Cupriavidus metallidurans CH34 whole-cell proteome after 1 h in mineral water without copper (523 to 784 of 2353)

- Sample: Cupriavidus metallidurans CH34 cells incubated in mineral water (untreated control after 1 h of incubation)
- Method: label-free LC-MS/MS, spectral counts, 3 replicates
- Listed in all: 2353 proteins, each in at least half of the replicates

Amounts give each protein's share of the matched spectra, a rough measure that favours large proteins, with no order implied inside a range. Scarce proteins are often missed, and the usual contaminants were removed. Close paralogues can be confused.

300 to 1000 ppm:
- accA, Acetyl-coenzyme A carboxylase carboxyl transferase subunit alpha
- accB, Acetyl/propionyl-CoA carboxylase,carboxyltransferase subunit
- acpA, Putative acid phosphatase protein
- acrB, Efflux pump membrane transporter
- acrC, Cation/multidrug efflux system outer membrane porin
- aleB, Ferric alcaligin E
- arnB, PLP-dependent aminotransferase, UDP-4-amino-4-deoxy-L-arabinose--oxoglutarate aminotransferase
- aroA, 3-phosphoshikimate 1-carboxyvinyltransferase
- atpH, ATP synthase subunit delta
- bioA, Adenosylmethionine-8-amino-7-oxononanoate aminotransferase
- bioB, Biotin synthase
- bioD, ATP-dependent dethiobiotin synthetase BioD
- catA, Catechol 1,2-dioxygenase
- cbbA2, Fructose-1,6-bisphosphate aldolase
- cbbT1, Transketolase
- cfa, Cyclopropane-fatty-acyl-phospholipid synthase
- clpA, ATPase and specificity subunit of ClpA-ClpP ATP-dependent serine protease, chaperone activity
- clpP, ATP-dependent Clp protease proteolytic subunit
- cobW, Cobalamin (Vitamin B12) synthesis
- comL, Outer membrane protein assembly factor BamD
- coxM, Putative carbon-monoxide dehydrogenase (Acceptor)
- cphA1, Cyanophycin synthase
- cysS, Cysteine--tRNA ligase
- dapE, Succinyl-diaminopimelate desuccinylase
- ddl, D-alanine--D-alanine ligase
- der, GTPase Der
- dfp, Coenzyme A biosynthesis bifunctional protein CoaBC
- dgt, Deoxyguanosinetriphosphate triphosphohydrolase-like protein
- dnaX, DNA polymerase III subunit gamma/tau
- dppA, ABC-type dipeptide/oligopeptide/nickel transport system, substrate binding protein
- dxr, 1-deoxy-D-xylulose 5-phosphate reductoisomerase
- edd1, Phosphogluconate dehydratase
- efp, Elongation factor P
- fabH, 3-oxoacyl-[acyl-carrier-protein] synthase 3
- fadD, Long-chain-fatty-acid-CoA ligase (Acyl-CoA synthetase (AMP-forming)/AMP-acid ligase II)
- fahA, Fumarylacetoacetase
- fbp, Peptidyl-prolyl cis-trans isomerase
- fbp2, Fructose-1,6-bisphosphatase class 1 2
- fmt, Methionyl-tRNA formyltransferase
- frmA, S-(hydroxymethyl)glutathione dehydrogenase
- gcdH, Glutaryl-CoA dehydrogenase
- gcvH, Glycine cleavage system H protein
- gcvP, Glycine dehydrogenase (decarboxylating)
- glcE, Glycolate oxidase FAD binding subunit
- glnB, Regulatory protein P-II for glutamine synthetase
- gltJ, Glutamate and aspartate transporter subunit membrane component of ABC superfamily
- gltX, Glutamate--tRNA ligase
- gntK, Gluconokinase
- gpmA, 2,3-bisphosphoglycerate-dependent phosphoglycerate mutase
- gspD, General secretory pathway component, cryptic
- gst, Glutathione S-transferase enzyme with thioredoxin-like domain protein
- gst-1, Glutathione S-transferase
- gstN, Glutathione s-transferase protein
- gyaR, Glyoxylate reductase
- hemC, Porphobilinogen deaminase
- hemE, Uroporphyrinogen decarboxylase
- hemK1, Methylase of polypeptide chain release factors
- hisF, Imidazole glycerol phosphate synthase subunit HisF
- hisG, ATP phosphoribosyltransferase
- hlpA, Periplasmic chaperone
- hpt, Hypoxanthine phosphoribosyltransferase
- hslO, Heat shock protein (Hsp33-like)
- ilvA, L-threonine dehydratase
- ispB, Octaprenyl diphosphate synthase
- ispG, 4-hydroxy-3-methylbut-2-en-1-yl diphosphate synthase (flavodoxin)
- kdgK, 2-Keto-3-deoxygluconate kinase
- kdsB, 3-deoxy-manno-octulosonate cytidylyltransferase
- lemA, LemA like protein
- livF1, Leucine/isoleucine/valine transporter subunit, ATP-binding component of ABC superfamily
- livF5, Leucine/isoleucine/valine transporter subunit, ATP-binding component of ABC superfamily
- livG1, Leucine/isoleucine/valine transporter subunit ATP-binding component of ABC superfamily
- lptB, Lipopolysaccharide export system ATP-binding protein LptB
- lpxA, Acyl-[acyl-carrier-protein]--UDP-N-acetylglucosamine O-acyltransferase
- ltaA, L-threonine aldolase
- lysA2, Diaminopimelate decarboxylase
- maiA, Maleylacetoacetate isomerase
- map, Methionine aminopeptidase
- matB, Acyl-CoA synthetase (AMP-forming)/AMP-acid ligase II
- mfd, Transcription-repair-coupling factor
- mhpD2, 2-Oxopent-4-enoate hydratase
- mmfS, Histidine kinase
- mogA, Molybdochelatase MogA, involved in Moco biosynthesis
- mpl, UDP-N-acetylmuramate--L-alanyl-gamma-D-glutamyl-meso-2,6-diaminoheptandioate ligase
- mscS, Mechanosensitive ion channel
- murD, UDP-N-acetylmuramoylalanine--D-glutamate ligase
- murE, UDP-N-acetylmuramoyl-L-alanyl-D-glutamate--2,6-diaminopimelate ligase
- nadB, L-aspartate oxidase
- nagZ, Beta-hexosaminidase
- nimB, Heavy metal cation tricomponent efflux membrane fusion protein NimB (CzcB-like)
- nirS, Nitrite reductase (Cytochrome cd1) (Cytochrome oxidase) (Hydroxylamine reductase)
- nppD, 2-nitropropane dioxygenase
- nuoI, NADH-quinone oxidoreductase subunit I
- obg, GTPase Obg
- oxc, Thiamine pyrophosphate enzyme-like TPP binding region
- oxyR, Oxidative stress-inducible genes activator
- paaH, 3-hydroxybutyryl-CoA dehydrogenase
- paaY, Carbonic anhydrase/acetyltransferase, isoleucine patch superfamily
- panC, Pantothenate synthetase
- parA, ATPase involved in plasmid partitioning ParA
- pcnB, Poly(A) polymerase I
- pdxJ, Pyridoxine 5'-phosphate synthase
- petB, Cytochrome b
- pgi, Glucose-6-phosphate isomerase
- phaR, Transcriptional regulator of Polyhydroxyalkanoate synthesis (Repressor)
- pheA, Bifunctional chorismate mutase/prephenate dehydratase
- phnW, 2-aminoethylphosphonate--pyruvate transaminase
- pilB, Type IV pilus assembly protein PilB
- pilM, Type IV pilus assembly protein PilM
- pilU, PilU, Type IV pilus twitching motility protein
- pntB, NAD(P) transhydrogenase subunit beta
- polA, DNA polymerase I
- ppnP, Pyrimidine/purine nucleoside phosphorylase
- prmA, Ribosomal protein L11 methyltransferase
- proA, Gamma-glutamyl phosphate reductase
- proC, Pyrroline-5-carboxylate reductase
- prpB, 2-methylisocitrate lyase
- ptsI, Phosphoenolpyruvate-protein phosphotransferase
- purT, Formate-dependent phosphoribosylglycinamide formyltransferase
- pyrC, Dihydroorotase
- pyrF, Orotidine 5'-phosphate decarboxylase
- pyrR, Bifunctional protein: pyrimidine operon regulatory protein/uracil phosphoribosyltransferase (UPRTase)
- rfbC, dTDP-4-dehydrorhamnose 3,5-epimerase
- Rmet_0016, CBS domain-containing protein
- Rmet_0024, Carboxypeptidase G2 (CPDG2)
- Rmet_0079, Uncharacterized protein
- Rmet_0084, Predicted hydrolase or acyltransferase (Alpha/beta hydrolase superfamily)
- Rmet_0107, Short-chain dehydrogenase/reductase SDR
- Rmet_0113, Enoyl-CoA hydratase/carnithine racemase
- Rmet_0176, Soluble lytic murein transglycosylase
- Rmet_0182, Putative short chain dehydrogenase/reductase SDR, oxidoreductase protein
- Rmet_0274, Putative transferase/phosphorylase
- Rmet_0297, Nucleotide-binding protein Rmet_0297
- Rmet_0462, Permease of the Major Facilitator Superfamily
- Rmet_0507, Threonylcarbamoyl-AMP synthase
- Rmet_0545, Alcohol dehydrogenase, zinc-containing
- Rmet_0714, DUF2059 domain-containing protein
- Rmet_0758, Alkylhydroperoxidase AhpD core:Uncharacterized peroxidase-related protein
- Rmet_0785, Probable transcriptional regulatory protein Rmet_0785
- Rmet_0819, Putative acyl-CoA transferase/carnitine dehydratase
- Rmet_0825, DUF112 domain-containing protein
- Rmet_0901, Transcriptional regulator, TetR/AcrR-family
- Rmet_0965, HTH cro/C1-type domain-containing protein
- Rmet_0972, Putative aminoglycoside phosphotransferase
- Rmet_0979, Zinc-carboxypeptidase
- Rmet_1035, Short-chain alcohol dehydrogenases SDR
- Rmet_1047, CP_ATPgrasp_1 domain-containing protein
- Rmet_1050, Peptidase
- Rmet_1135, CBS domain-containing protein
- Rmet_1157, Hydrolase, alpha/beta fold family
- Rmet_1168, Putative acetyl transferase protein
- Rmet_1183, Conserved hypothetical signal peptide protein
- Rmet_1209, ABC transporter-related protein
- Rmet_1226, Extracellular ligand-binding receptor
- Rmet_1427, Cell division protein ZipA
- Rmet_1452, Putative phosphoenolpyruvate synthase regulatory protein
- Rmet_1584, 2-methylaconitate cis-trans isomerase PrpF
- Rmet_1600, NAD(P)/FAD-dependent oxidoreductase
- Rmet_1636, Acetolactate synthase large subunit
- Rmet_1704, Gly-zipper_YMGG domain-containing protein
- Rmet_1825, Putative metallodependent hydrolase, TatD family
- Rmet_1840, Nucleoside-diphosphate-sugar epimerase
- Rmet_1952, GCN5-related N-acetyltransferase
- Rmet_2016, Uncharacterized protein
- Rmet_2107, HTH cro/C1-type domain-containing protein
- Rmet_2190, RNA-binding protein, containing KH domain
- Rmet_2240, Uncharacterized protein
- Rmet_2462, SPOR domain-containing protein
- Rmet_2494, DUF2863 family protein
- Rmet_2540, ABC-type transporter, periplasmic component, probable glutamate and aspartate transporter
- Rmet_2657, DUF3318 domain-containing protein
- Rmet_2668, AAA domain-containing protein
- Rmet_2696, Aminotransferase
- Rmet_2723, Polysaccharide biosynthesis protein CapD-type
- Rmet_2764, 4Fe-4S ferredoxin, iron-sulfur binding protein
- Rmet_2793, Putative periplasmic or secreted protein
- Rmet_2861, Ferredoxin:Oxidoreductase FAD/NAD(P)-binding:Oxidoreductase FAD-binding region
- Rmet_2899, Nucleotide-binding protein Rmet_2899
- Rmet_2948, L-carnitine dehydratase/bile acid-inducible protein F
- Rmet_2966, Response regulator containing an atypical phosphorylation pocket
- Rmet_2968, 2-hydroxychromene-2-carboxylate isomerase
- Rmet_3075, DUF2147 domain-containing protein
- Rmet_3083, Putative lipoprotein
- Rmet_3116, AAA domain-containing protein
- Rmet_3153, ABC-type branched-chain amino acid transport system, periplasmic component
- Rmet_3219, Carbohydrate-binding family V/XII
- Rmet_3428, BON domain-containing protein
- Rmet_3473, Cytochrome c family protein
- Rmet_3485, Putative glutamate--cysteine ligase 2
- Rmet_3528, Aldo/keto reductase
- Rmet_3554, FAD-dependent pyridine nucleotide-disulphide oxidoreductase
- Rmet_3559, Two-component system response regulator(CheY-like receiver)
- Rmet_3645, Carboxymethylenebutenolidase (Dienelactone) hydrolase (DLH)
- Rmet_3697, UPF0502 protein Rmet_3697
- Rmet_3951, DUF748 domain-containing protein
- Rmet_3960, DUF2252 domain-containing protein
- Rmet_4076, Putative short-chain dehydrogenase/reductase SDR
- Rmet_4170, NAD-dependent epimerase/dehydratase
- Rmet_4370, Zinc-type alcohol dehydrogenase-like protein
- Rmet_4545, Short-chain fatty acid transporter
- Rmet_4584, Amino acid ABC transporter permease
- Rmet_4690, Putative esterase of the alpha-beta hydrolase superfamily, Patatin-like phospholipase domain protein
- Rmet_4745, Short-chain dehydrogenase/reductase SDR
- Rmet_4771, Putative transcriptional regulator of the RpiR family
- Rmet_4773, Putative endoribonuclease L-PSP
- Rmet_4840, Putative ABC transporter, periplasmic binding component involved in Fe3+ transport
- Rmet_4890, M20_dimer domain-containing protein
- Rmet_5304, Metallophosphoesterase
- Rmet_5339, CsgG family protein Curli production assembly/transport component
- Rmet_5405, DUF2092 domain-containing protein
- Rmet_5572, Dyp-type peroxidase
- Rmet_5583, Lipoprotein
- Rmet_5623, Peptidyl-prolyl cis-trans isomerase
- Rmet_5796, D-isomer specific 2-hydroxyacid dehydrogenase, NAD-binding
- Rmet_5908, Acyl-CoA dehydrogenase-like protein
- Rmet_5925, 3-dmu-9_3-mt domain-containing protein
- Rmet_6090, Histone-like bacterial DNA-binding protein (Bph2)
- rng, Ribonuclease G
- rplO, Large ribosomal subunit protein uL15
- rplQ, Large ribosomal subunit protein bL17
- rplT, Large ribosomal subunit protein bL20
- rplV, Large ribosomal subunit protein uL22
- rpoX, Sigma 54 modulation protein, ribosome-associated
- rpsF, Small ribosomal subunit protein bS6
- rpsJ, Small ribosomal subunit protein uS10
- rpsK, Small ribosomal subunit protein uS11
- rpsO, Small ribosomal subunit protein uS15
- rpsP, 30S ribosomal protein S16
- rpsR, Small ribosomal subunit protein bS18
- rpsS, Small ribosomal subunit protein uS19
- rseB, Anti-sigma factor, negative regulator of sigma24 activity
- rsuA1, 16S rRNA uridine-516 pseudouridylate synthase
- serA2, D-3-phosphoglycerate dehydrogenase, NAD-binding
- serB2, Phosphoserine phosphatase
- serC, Phosphoserine aminotransferase
- sohB, Peptidase S49, periplasmic serine protease (ClpP class)
- soxA, SoxAX cytochrome complex subunit A
- soxB, Sulfur/thiosulfate oxidation protein SoxB
- soxZ, Sulfur oxidation protein (SoxZ)
- ssb1, Single-stranded DNA-binding protein
- sseA, Sulfurtransferase
- stpA, Histone-like nucleoid-structuring protein HNS-like: transcriptional regulator
- suhB, Inositol-1-monophosphatase
- sun, tRNA and rRNA cytosine-C5-methylase (Sun protein)
- tldD, Peptidase
- tmoA, Toluene-4-monooxygenase system protein A (Belongs to CMGI-2)
- tmoE, Toluene-4-monooxygenase system protein E (Belongs to CMGI-2)
- trpA, Tryptophan synthase alpha chain
- trpD, Anthranilate phosphoribosyltransferase
- trpE, Anthranilate synthase component 1
- ttg2, Putative toluene tolerance family protein
- ubiG, Ubiquinone biosynthesis O-methyltransferase
- ubiH, 2-octaprenyl-6-methoxyphenol hydroxylase, FAD/NAD(P)-binding protein
- ugd, UDP-glucose 6-dehydrogenase
- upp, Uracil phosphoribosyltransferase
- uspA7, Universal stress protein
- xthA2, Exodeoxyribonuclease III
- ybdL, Methionine aminotransferase, PLP-dependent
- ycaC, Isochorismatase hydrolase
- ycbY, Conserved AdoMet-dependent methyltransferase with RNA interaction domain
- yeaZ, O-Sialoglycoprotein endopeptidase
- yjjK, Energy-dependent translational throttle protein EttA
- zapD, Cell division protein ZapD